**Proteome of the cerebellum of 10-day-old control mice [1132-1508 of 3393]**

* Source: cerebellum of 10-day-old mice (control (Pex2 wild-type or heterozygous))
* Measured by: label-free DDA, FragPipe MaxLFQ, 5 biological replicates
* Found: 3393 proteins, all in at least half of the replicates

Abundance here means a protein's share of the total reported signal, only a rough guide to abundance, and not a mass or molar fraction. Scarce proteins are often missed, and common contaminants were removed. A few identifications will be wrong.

rank	gene name	protein	amount (ppm)	seen in
1132	Ctnnb1	Catenin beta-1	110	5/5
1133	Dync1li2	Cytoplasmic dynein 1 light intermediate chain 2	100	5/5
1134	Grid2	Glutamate receptor ionotropic, delta-2	100	5/5
1135	Gls	Glutaminase kidney isoform, mitochondrial	100	5/5
1136	Ssr1	Translocon-associated protein subunit alpha	100	5/5
1137	Ddx46	Probable ATP-dependent RNA helicase DDX46	100	5/5
1138	Farsb	Phenylalanine--tRNA ligase beta subunit	100	5/5
1139	Hepacam	Hepatic and glial cell adhesion molecule	100	5/5
1140	Dctn2	Dynactin subunit 2	100	5/5
1141	Vcan	Versican core protein	100	5/5
1142	Anxa5	Annexin A5	100	5/5
1143	Idi1	Isopentenyl-diphosphate Delta-isomerase 1	100	5/5
1144	Ppp1r9b	Neurabin-2	100	5/5
1145	Psmd5	26S proteasome non-ATPase regulatory subunit 5	100	5/5
1146	Snap47	Synaptosomal-associated protein 47	100	5/5
1147	Carhsp1	Calcium-regulated heat stable protein 1	100	5/5
1148	Arcn1	Coatomer subunit delta	100	5/5
1149	Dbnl	Drebrin-like protein	100	5/5
1150	Psme3	Proteasome activator complex subunit 3	100	5/5
1151	Gps1	COP9 signalosome complex subunit 1	100	5/5
1152	Elavl2	ELAV-like protein 2	100	5/5
1153	Ddx21	Nucleolar RNA helicase 2	100	5/5
1154	Rap1a	Ras-related protein Rap-1A	100	5/5
1155	Sfxn1	Sideroflexin-1	100	5/5
1156	Rars1	Arginine--tRNA ligase, cytoplasmic	100	5/5
1157	Mapk3	Mitogen-activated protein kinase 3	100	5/5
1158	Dnm3	Dynamin-3	100	5/5
1159	Lap3	Cytosol aminopeptidase	100	5/5
1160	Plxnb2	Plexin-B2	100	5/5
1161	Smap1	Stromal membrane-associated protein 1	100	5/5
1162	Tceal5	Transcription elongation factor A protein-like 5	100	5/5
1163	Nampt	Nicotinamide phosphoribosyltransferase	100	5/5
1164	Atg3	Ubiquitin-like-conjugating enzyme ATG3	100	5/5
1165	Eif4e	Eukaryotic translation initiation factor 4E	100	5/5
1166	Smarca5	SWI/SNF-related matrix-associated actin-dependent regulator of chromatin subfamily A member 5	100	5/5
1167	Lsm6	U6 snRNA-associated Sm-like protein LSm6	100	5/5
1168	Hdgfl3	Hepatoma-derived growth factor-related protein 3	100	5/5
1169	Usp14	Ubiquitin carboxyl-terminal hydrolase 14	100	5/5
1170	Lrpap1	Alpha-2-macroglobulin receptor-associated protein	100	5/5
1171	Gprin1	G protein-regulated inducer of neurite outgrowth 1	100	5/5
1172	Akr7a2	Aflatoxin B1 aldehyde reductase member 2	100	5/5
1173	Mta1	Metastasis-associated protein MTA1	100	5/5
1174	Pfkl	ATP-dependent 6-phosphofructokinase, liver type	100	5/5
1175	Ndufb6	NADH dehydrogenase [ubiquinone] 1 beta subcomplex subunit 6	100	5/5
1176	Dcps	m7GpppX diphosphatase	100	5/5
1177	Cab39	Calcium-binding protein 39	100	5/5
1178	Ppm1g	Protein phosphatase 1G	100	5/5
1179	Dhcr7	7-dehydrocholesterol reductase	100	5/5
1180	Ppp3cb	Serine/threonine-protein phosphatase 2B catalytic subunit beta isoform	100	5/5
1181	Gpc1	Glypican-1	100	5/5
1182	Mapre3	Microtubule-associated protein RP/EB family member 3	100	5/5
1183	Aldh5a1	Succinate-semialdehyde dehydrogenase, mitochondrial	100	5/5
1184	Sf3b6	Splicing factor 3B subunit 6	100	5/5
1185	Uso1	General vesicular transport factor p115	100	5/5
1186	Thop1	Thimet oligopeptidase	100	5/5
1187	Sugt1	Protein SGT1 homolog	100	5/5
1188	Psmd14	26S proteasome non-ATPase regulatory subunit 14	100	5/5
1189	Sv2b	Synaptic vesicle glycoprotein 2B	100	5/5
1190	Plec	Plectin	100	5/5
1191	Npc2	NPC intracellular cholesterol transporter 2	100	5/5
1192	Chmp4b	Charged multivesicular body protein 4b	100	5/5
1193	Acin1	Apoptotic chromatin condensation inducer in the nucleus	100	5/5
1194	Cask	Peripheral plasma membrane protein CASK	100	5/5
1195	Elob	Elongin-B	99	5/5
1196	Bpnt1	3'(2'),5'-bisphosphate nucleotidase 1	99	5/5
1197	Gsto1	Glutathione S-transferase omega-1	99	5/5
1198	Prkacb	cAMP-dependent protein kinase catalytic subunit beta	99	5/5
1199	Abcd3	ATP-binding cassette sub-family D member 3	99	5/5
1200	Gabbr2	Gamma-aminobutyric acid type B receptor subunit 2	99	5/5
1201	Tmed9	Transmembrane emp24 domain-containing protein 9	99	5/5
1202	Gpsm1	G-protein-signaling modulator 1	98	5/5
1203	Timm50	Mitochondrial import inner membrane translocase subunit TIM50	98	5/5
1204	Oat	Ornithine aminotransferase, mitochondrial	98	5/5
1205	Oxr1	Oxidation resistance protein 1	98	5/5
1206	Upf1	Regulator of nonsense transcripts 1	98	5/5
1207	Ints1	Integrator complex subunit 1	98	5/5
1208	Emc1	ER membrane protein complex subunit 1	98	5/5
1209	Bcl2l13	Bcl-2-like protein 13	98	5/5
1210	Papss1	Bifunctional 3'-phosphoadenosine 5'-phosphosulfate synthase 1	98	5/5
1211	Fkbp8	Peptidyl-prolyl cis-trans isomerase FKBP8	98	5/5
1212	Lman2	Vesicular integral-membrane protein VIP36	97	5/5
1213	S100b	Protein S100-B	97	4/5
1214	Tpp1	Tripeptidyl-peptidase 1	97	5/5
1215	Parp1	Poly [ADP-ribose] polymerase 1	97	5/5
1216	Epdr1	Mammalian ependymin-related protein 1	97	5/5
1217	Gspt1	Eukaryotic peptide chain release factor GTP-binding subunit ERF3A	97	5/5
1218	Itgb1	Integrin beta-1	97	5/5
1219	Rap1gds1	Rap1 GTPase-GDP dissociation stimulator 1	97	5/5
1220	Clta	Clathrin light chain A	96	5/5
1221	Negr1	Neuronal growth regulator 1	96	5/5
1222	Ubtf	Nucleolar transcription factor 1	96	5/5
1223	G6pdx	Glucose-6-phosphate 1-dehydrogenase X	96	5/5
1224	Pdcd5	Programmed cell death protein 5	96	5/5
1225	Clasp2	CLIP-associating protein 2	96	5/5
1226	Aldh9a1	4-trimethylaminobutyraldehyde dehydrogenase	96	5/5
1227	Dst	Dystonin	96	5/5
1228	Smc1a	Structural maintenance of chromosomes protein 1A	96	5/5
1229	Isoc1	Isochorismatase domain-containing protein 1	95	5/5
1230	Dut	Deoxyuridine 5'-triphosphate nucleotidohydrolase	95	5/5
1231	Apoo	MICOS complex subunit Mic26	95	5/5
1232	Nherf1	Na(+)/H(+) exchange regulatory cofactor NHE-RF1	95	5/5
1233	Ap1g1	AP-1 complex subunit gamma-1	95	5/5
1234	Snrpb2	U2 small nuclear ribonucleoprotein B''	95	5/5
1235	Me1	NADP-dependent malic enzyme	95	5/5
1236	Tfrc	Transferrin receptor protein 1	95	5/5
1237	Ndrg4	Protein NDRG4	95	5/5
1238	Mgst3	Glutathione S-transferase 3, mitochondrial	94	5/5
1239	Sart3	Spliceosome associated factor 3, U4/U6 recycling protein	94	5/5
1240	Ralgapb	Ral GTPase-activating protein subunit beta	94	4/5
1241	Cox5b	Cytochrome c oxidase subunit 5B, mitochondrial	94	5/5
1242	Znf326	DBIRD complex subunit ZNF326	94	5/5
1243	Wasf1	Actin-binding protein WASF1	94	5/5
1244	Ap3b2	AP-3 complex subunit beta-2	94	5/5
1245	Stmn2	Stathmin-2	93	5/5
1246	Smarcd1	SWI/SNF-related matrix-associated actin-dependent regulator of chromatin subfamily D member 1	93	5/5
1247	G3bp2	Ras GTPase-activating protein-binding protein 2	93	5/5
1248	Chl1	Neural cell adhesion molecule L1-like protein	93	5/5
1249	Gpd1l	Glycerol-3-phosphate dehydrogenase 1-like protein	93	5/5
1250	Nfasc	Neurofascin	93	5/5
1251	Mob4	MOB-like protein phocein	93	5/5
1252	Lrpprc	Leucine-rich PPR motif-containing protein, mitochondrial	93	5/5
1253	Gpx4	Phospholipid hydroperoxide glutathione peroxidase GPX4	93	5/5
1254	Acaa2	3-ketoacyl-CoA thiolase, mitochondrial	93	5/5
1255	Osbpl1a	Oxysterol-binding protein-related protein 1	93	5/5
1256	Crkl	Crk-like protein	93	5/5
1257	Por	NADPH--cytochrome P450 reductase	92	5/5
1258	Rab35	Ras-related protein Rab-35	92	5/5
1259	Pzp	Pregnancy zone protein	92	5/5
1260	Cxadr	Coxsackievirus and adenovirus receptor homolog	92	5/5
1261	Arhgef7	Rho guanine nucleotide exchange factor 7	92	5/5
1262	Septin9	Septin-9	92	5/5
1263	Hspa12a	Heat shock 70 kDa protein 12A	92	5/5
1264	Acadm	Medium-chain specific acyl-CoA dehydrogenase, mitochondrial	92	5/5
1265	Ap3m1	AP-3 complex subunit mu-1	92	5/5
1266	Stt3b	Dolichyl-diphosphooligosaccharide--protein glycosyltransferase subunit STT3B	92	5/5
1267	Pea15	Astrocytic phosphoprotein PEA-15	91	5/5
1268	Mtss1	Protein MTSS 1	91	5/5
1269	Dhfr	Dihydrofolate reductase	91	5/5
1270	Diras2	GTP-binding protein Di-Ras2	91	5/5
1271	Ndufb5	NADH dehydrogenase [ubiquinone] 1 beta subcomplex subunit 5, mitochondrial	91	5/5
1272	Tnpo1	Transportin-1	91	5/5
1273	Elp3	Elongator complex protein 3	91	5/5
1274	Llgl1	Lethal(2) giant larvae protein homolog 1	91	5/5
1275	Cox7a2l	Cytochrome c oxidase subunit 7A2-like, mitochondrial	91	5/5
1276	Pfdn2	Prefoldin subunit 2	91	4/5
1277	Ptgds	Prostaglandin-H2 D-isomerase	91	5/5
1278	Anxa2	Annexin A2	91	5/5
1279	Xpo5	Exportin-5	91	5/5
1280	Ubap2l	Ubiquitin-associated protein 2-like	90	5/5
1281	Ampd3	AMP deaminase 3	90	5/5
1282	Acadvl	Very long-chain specific acyl-CoA dehydrogenase, mitochondrial	90	5/5
1283	Macf1	Microtubule-actin cross-linking factor 1, isoforms 1/2/3/4	90	5/5
1284	Usp9x	Ubiquitin carboxyl-terminal hydrolase 9X	90	5/5
1285	Nit2	Omega-amidase NIT2	90	5/5
1286	Atp5if1	ATPase inhibitor, mitochondrial	90	5/5
1287	Arl1	ADP-ribosylation factor-like protein 1	90	5/5
1288	Lars1	Leucine--tRNA ligase, cytoplasmic	90	5/5
1289	Sap18	Histone deacetylase complex subunit SAP18	90	4/5
1290	Eif3g	Eukaryotic translation initiation factor 3 subunit G	90	5/5
1291	Hras	GTPase HRas	89	5/5
1292	RO60	RNA-binding protein Ro60	89	5/5
1293	Ugp2	UTP--glucose-1-phosphate uridylyltransferase	89	5/5
1294	Fat2	Protocadherin Fat 2	89	5/5
1295	Cltb	Clathrin light chain B	89	5/5
1296	Tppp	Tubulin polymerization-promoting protein	89	5/5
1297	Ctnna2	Catenin alpha-2	89	5/5
1298	Pgp	Glycerol-3-phosphate phosphatase	89	5/5
1299	Nmral1	NmrA-like family domain-containing protein 1	88	5/5
1300	Oga	Protein O-GlcNAcase	88	5/5
1301	Vbp1	Prefoldin subunit 3	88	5/5
1302	Tuba8	Tubulin alpha-8 chain	88	5/5
1303	Dnajc6	Auxilin	88	5/5
1304	Dcakd	Dephospho-CoA kinase domain-containing protein	88	5/5
1305	Mtdh	Protein LYRIC	88	5/5
1306	Tbc1d4	TBC1 domain family member 4	87	5/5
1307	Cadm2	Cell adhesion molecule 2	87	5/5
1308	Hspa2	Heat shock-related 70 kDa protein 2	87	5/5
1309	Fen1	Flap endonuclease 1	87	5/5
1310	Cops2	COP9 signalosome complex subunit 2	87	5/5
1311	Fads2	Acyl-CoA 6-desaturase	87	5/5
1312	Eci2	Enoyl-CoA delta isomerase 2	87	5/5
1313	Ybx3	Y-box-binding protein 3	87	5/5
1314	Ephb2	Ephrin type-B receptor 2	87	5/5
1315	Txndc17	Thioredoxin domain-containing protein 17	86	5/5
1316	Mark2	Serine/threonine-protein kinase MARK2	86	5/5
1317	Nrxn1	Neurexin-1	86	5/5
1318	Smu1	WD40 repeat-containing protein SMU1	86	5/5
1319	Tmem33	Transmembrane protein 33	86	5/5
1320	Lancl1	Glutathione S-transferase LANCL1	86	5/5
1321	Akap12	A-kinase anchor protein 12	86	5/5
1322	Lin7c	Protein lin-7 homolog C	86	5/5
1323	Trim2	Tripartite motif-containing protein 2	86	5/5
1324	Impdh2	Inosine-5'-monophosphate dehydrogenase 2	86	5/5
1325	Capn2	Calpain-2 catalytic subunit	86	5/5
1326	Igsf8	Immunoglobulin superfamily member 8	86	5/5
1327	Tmx2	Thioredoxin-related transmembrane protein 2	86	5/5
1328	Smarca4	SWI/SNF-related matrix-associated actin-dependent regulator of chromatin subfamily A member 4	86	5/5
1329	Kif2a	Kinesin-like protein KIF2A	86	5/5
1330	Pdxk	Pyridoxal kinase	85	5/5
1331	Aldh7a1	Alpha-aminoadipic semialdehyde dehydrogenase	85	5/5
1332	Luc7l3	Luc7-like protein 3	85	5/5
1333	Mcm2	DNA replication licensing factor MCM2	85	5/5
1334	Snx12	Sorting nexin-12	85	5/5
1335	Ncan	Neurocan core protein	85	5/5
1336	Tp53bp1	TP53-binding protein 1	85	5/5
1337	Gcn1	Stalled ribosome sensor GCN1	85	5/5
1338	Chchd3	MICOS complex subunit Mic19	85	5/5
1339	Dpp3	Dipeptidyl peptidase 3	84	5/5
1340	Tpd52l2	Tumor protein D54	84	5/5
1341	Wdr82	WD repeat-containing protein 82	84	5/5
1342	Cdh2	Cadherin-2	84	5/5
1343	Ubxn1	UBX domain-containing protein 1	84	5/5
1344	Septin4	Septin-4	84	5/5
1345	Cad	Multifunctional protein CAD	84	5/5
1346	Hsdl2	Hydroxysteroid dehydrogenase-like protein 2	84	5/5
1347	Plpp3	Phospholipid phosphatase 3	84	5/5
1348	Gphn	Gephyrin	83	5/5
1349	Mpp3	MAGUK p55 subfamily member 3	83	5/5
1350	Tmed4	Transmembrane emp24 domain-containing protein 4	83	5/5
1351	Gpx1	Glutathione peroxidase 1	83	5/5
1352	Ndufa11	NADH dehydrogenase [ubiquinone] 1 alpha subcomplex subunit 11	83	5/5
1353	Ogt	UDP-N-acetylglucosamine--peptide N-acetylglucosaminyltransferase 110 kDa subunit	83	5/5
1354	Cdc5l	Cell division cycle 5-like protein	83	5/5
1355	Abi1	Abl interactor 1	83	5/5
1356	Gria2	Glutamate receptor 2	83	5/5
1357	Lzic	Protein LZIC	83	5/5
1358	Gria4	Glutamate receptor 4	83	5/5
1359	Usp7	Ubiquitin carboxyl-terminal hydrolase 7	83	5/5
1360	Cpt2	Carnitine O-palmitoyltransferase 2, mitochondrial	83	5/5
1361	Srsf10	Serine/arginine-rich splicing factor 10	83	5/5
1362	Map2k4	Dual specificity mitogen-activated protein kinase kinase 4	83	5/5
1363	Lamp1	Lysosome-associated membrane glycoprotein 1	82	5/5
1364	Kif5b	Kinesin-1 heavy chain	82	5/5
1365	Alad	Delta-aminolevulinic acid dehydratase	82	5/5
1366	Etfdh	Electron transfer flavoprotein-ubiquinone oxidoreductase, mitochondrial	82	5/5
1367	Csnk2b	Casein kinase II subunit beta	82	5/5
1368	Dnm2	Dynamin-2	82	5/5
1369	Pex5	Peroxisomal targeting signal 1 receptor	82	5/5
1370	Mars1	Methionine--tRNA ligase, cytoplasmic	82	5/5
1371	Arpc5l	Actin-related protein 2/3 complex subunit 5-like protein	82	5/5
1372	Nif3l1	NIF3-like protein 1	82	5/5
1373	Ppp5c	Serine/threonine-protein phosphatase 5	81	5/5
1374	Erlin2	Erlin-2	81	5/5
1375	Rida	2-iminobutanoate/2-iminopropanoate deaminase	81	4/5
1376	Ergic1	Endoplasmic reticulum-Golgi intermediate compartment protein 1	81	5/5
1377	Pycr2	Pyrroline-5-carboxylate reductase 2	81	5/5
1378	Numa1	Nuclear mitotic apparatus protein 1	81	5/5
1379	Wdr5	WD repeat-containing protein 5	81	5/5
1380	Hdac1	Histone deacetylase 1	81	5/5
1381	Map2k6	Dual specificity mitogen-activated protein kinase kinase 6	81	5/5
1382	Apoa1	Apolipoprotein A-I	81	5/5
1383	Tjp1	Tight junction protein 1	81	5/5
1384	Trap1	Heat shock protein 75 kDa, mitochondrial	81	5/5
1385	Nid1	Nidogen-1	81	5/5
1386	Dido1	Death-inducer obliterator 1	81	5/5
1387	Ddx42	ATP-dependent RNA helicase DDX42	81	5/5
1388	Dnajc8	DnaJ homolog subfamily C member 8	81	5/5
1389	Srrm1	Serine/arginine repetitive matrix protein 1	81	5/5
1390	Prmt5	Protein arginine N-methyltransferase 5	81	5/5
1391	Uggt1	UDP-glucose:glycoprotein glucosyltransferase 1	81	5/5
1392	Mcm5	DNA replication licensing factor MCM5	81	5/5
1393	Tln1	Talin-1	80	5/5
1394	Pip4k2b	Phosphatidylinositol 5-phosphate 4-kinase type-2 beta	80	5/5
1395	Ociad1	OCIA domain-containing protein 1	80	5/5
1396	Zmym4	Zinc finger MYM-type protein 4	80	5/5
1397	Mlec	Malectin	80	5/5
1398	Htatsf1	17S U2 SnRNP complex component HTATSF1	79	5/5
1399	Gtpbp1	GTP-binding protein 1	79	5/5
1400	Rbfox2	RNA binding protein fox-1 homolog 2	79	5/5
1401	Gart	Trifunctional purine biosynthetic protein adenosine-3	79	5/5
1402	Slc6a9	Sodium- and chloride-dependent glycine transporter 1	79	5/5
1403	Ckap5	Cytoskeleton-associated protein 5	79	5/5
1404	Fga	Fibrinogen alpha chain	79	5/5
1405	Abi2	Abl interactor 2	79	5/5
1406	Ppm1a	Protein phosphatase 1A	79	5/5
1407	Pnp	Purine nucleoside phosphorylase	79	5/5
1408	Actl6b	Actin-like protein 6B	78	5/5
1409	Coro1b	Coronin-1B	78	5/5
1410	Dnaja2	DnaJ homolog subfamily A member 2	78	5/5
1411	Smarce1	SWI/SNF-related matrix-associated actin-dependent regulator of chromatin subfamily E member 1	78	5/5
1412	Ecpas	Proteasome adapter and scaffold protein ECM29	78	5/5
1413	Msi2	RNA-binding protein Musashi homolog 2	78	5/5
1414	Ncdn	Neurochondrin	78	5/5
1415	Emc2	ER membrane protein complex subunit 2	78	5/5
1416	Xrn2	5'-3' exoribonuclease 2	78	5/5
1417	Glg1	Golgi apparatus protein 1	78	5/5
1418	Samm50	Sorting and assembly machinery component 50 homolog	78	5/5
1419	Add2	Beta-adducin	77	5/5
1420	Dclk2	Serine/threonine-protein kinase DCLK2	77	5/5
1421	Mcm7	DNA replication licensing factor MCM7	77	5/5
1422	Kpna3	Importin subunit alpha-4	77	5/5
1423	Mesd	LRP chaperone MESD	77	5/5
1424	Emc4	ER membrane protein complex subunit 4	77	5/5
1425	Rab8a	Ras-related protein Rab-8A	77	5/5
1426	Coro2b	Coronin-2B	77	5/5
1427	Ndufab1	Acyl carrier protein, mitochondrial	77	5/5
1428	Mcm4	DNA replication licensing factor MCM4	77	5/5
1429	Mtnd1	NADH-ubiquinone oxidoreductase chain 1	77	5/5
1430	Galk1	Galactokinase	77	5/5
1431	Adss2	Adenylosuccinate synthetase isozyme 2	77	5/5
1432	Tmed2	Transmembrane emp24 domain-containing protein 2	77	5/5
1433	Pfas	Phosphoribosylformylglycinamidine synthase	77	5/5
1434	Nmt1	Glycylpeptide N-tetradecanoyltransferase 1	76	5/5
1435	Psmd9	26S proteasome non-ATPase regulatory subunit 9	76	5/5
1436	Cox7a2	Cytochrome c oxidase subunit 7A2, mitochondrial	76	5/5
1437	Map2k1	Dual specificity mitogen-activated protein kinase kinase 1	76	5/5
1438	Nop58	Nucleolar protein 58	76	5/5
1439	Mecp2	Methyl-CpG-binding protein 2	76	5/5
1440	Inpp4a	Inositol polyphosphate-4-phosphatase type I A	76	5/5
1441	Eif5	Eukaryotic translation initiation factor 5	76	5/5
1442	Cadps2	Calcium-dependent secretion activator 2	76	5/5
1443	Ndufb7	NADH dehydrogenase [ubiquinone] 1 beta subcomplex subunit 7	76	5/5
1444	Dnpep	Aspartyl aminopeptidase	76	5/5
1445	Pqbp1	Polyglutamine-binding protein 1	76	5/5
1446	Eif3f	Eukaryotic translation initiation factor 3 subunit F	76	5/5
1447	Prkar2a	cAMP-dependent protein kinase type II-alpha regulatory subunit	76	5/5
1448	Mydgf	Myeloid-derived growth factor	76	5/5
1449	Gdap1	Ganglioside-induced differentiation-associated protein 1	75	5/5
1450	Pfkp	ATP-dependent 6-phosphofructokinase, platelet type	75	5/5
1451	Eif1	Eukaryotic translation initiation factor 1	75	5/5
1452	Ndufa5	NADH dehydrogenase [ubiquinone] 1 alpha subcomplex subunit 5	75	5/5
1453	Rbfox3	RNA binding protein fox-1 homolog 3	75	5/5
1454	Rnpep	Aminopeptidase B	75	5/5
1455	Cops5	COP9 signalosome complex subunit 5	75	5/5
1456	Brox	BRO1 domain-containing protein BROX	75	5/5
1457	Naa15	N-alpha-acetyltransferase 15, NatA auxiliary subunit	75	5/5
1458	Dnmt3a	DNA (cytosine-5)-methyltransferase 3A	75	5/5
1459	Git2	ARF GTPase-activating protein GIT2	75	5/5
1460	Gnpda1	Glucosamine-6-phosphate deaminase 1	75	5/5
1461	Rhob	Rho-related GTP-binding protein RhoB	75	5/5
1462	Trim3	Tripartite motif-containing protein 3	75	5/5
1463	Cdkn1b	Cyclin-dependent kinase inhibitor 1B	75	5/5
1464	Mcts1	Malignant T-cell-amplified sequence 1	75	5/5
1465	Cfdp1	Craniofacial development protein 1	75	5/5
1466	Pacs1	Phosphofurin acidic cluster sorting protein 1	75	5/5
1467	Slc17a6	Vesicular glutamate transporter 2	75	5/5
1468	Rlbp1	Retinaldehyde-binding protein 1	74	5/5
1469	Lrp1	Prolow-density lipoprotein receptor-related protein 1	74	5/5
1470	Prxl2a	Peroxiredoxin-like 2A	74	5/5
1471	Fam162a	Protein FAM162A	74	5/5
1472	Bzw2	eIF5-mimic protein 1	74	5/5
1473	Ciapin1	Anamorsin	74	5/5
1474	Mapk10	Mitogen-activated protein kinase 10	74	5/5
1475	Emd	Emerin	74	5/5
1476	Plrg1	Pleiotropic regulator 1	74	5/5
1477	Nsdhl	Sterol-4-alpha-carboxylate 3-dehydrogenase, decarboxylating	74	5/5
1478	Hagh	Hydroxyacylglutathione hydrolase, mitochondrial	74	5/5
1479	Eps8	Epidermal growth factor receptor kinase substrate 8	74	5/5
1480	Stx7	Syntaxin-7	74	5/5
1481	Dctn4	Dynactin subunit 4	74	5/5
1482	Eif1ax	Eukaryotic translation initiation factor 1A, X-chromosomal	74	5/5
1483	Agk	Acylglycerol kinase, mitochondrial	74	5/5
1484	Rhot1	Mitochondrial Rho GTPase 1	73	5/5
1485	Ppp1r1a	Protein phosphatase 1 regulatory subunit 1A	73	5/5
1486	Farsa	Phenylalanine--tRNA ligase alpha subunit	73	5/5
1487	Slc29a1	Equilibrative nucleoside transporter 1	73	5/5
1488	Ube3a	Ubiquitin-protein ligase E3A	73	5/5
1489	Ranbp3	Ran-binding protein 3	73	5/5
1490	Cryz	Quinone oxidoreductase	73	5/5
1491	Rpl22l1	Ribosomal protein eL22-like 1	73	5/5
1492	Numbl	Numb-like protein	73	5/5
1493	Atp6v1g2	V-type proton ATPase subunit G 2	73	5/5
1494	Lonp1	Lon protease homolog, mitochondrial	73	5/5
1495	Rer1	Protein RER1	73	5/5
1496	Picalm	Phosphatidylinositol-binding clathrin assembly protein	73	5/5
1497	Ppp2r5e	Serine/threonine-protein phosphatase 2A 56 kDa regulatory subunit epsilon isoform	73	5/5
1498	Rcn1	Reticulocalbin-1	72	5/5
1499	Adsl	Adenylosuccinate lyase	72	5/5
1500	Acads	Short-chain specific acyl-CoA dehydrogenase, mitochondrial	72	5/5
1501	Bax	Apoptosis regulator BAX	72	5/5
1502	Clcn6	H(+)/Cl(-) exchange transporter 6	72	5/5
1503	Timm13	Mitochondrial import inner membrane translocase subunit Tim13	72	5/5
1504	Rbm25	RNA-binding protein 25	72	5/5
1505	Ndufb3	NADH dehydrogenase [ubiquinone] 1 beta subcomplex subunit 3	71	5/5
1506	Cldn11	Claudin-11	71	5/5
1507	Trnt1	CCA tRNA nucleotidyltransferase 1, mitochondrial	71	5/5
1508	Trp53i11	Tumor protein p53-inducible protein 11	71	5/5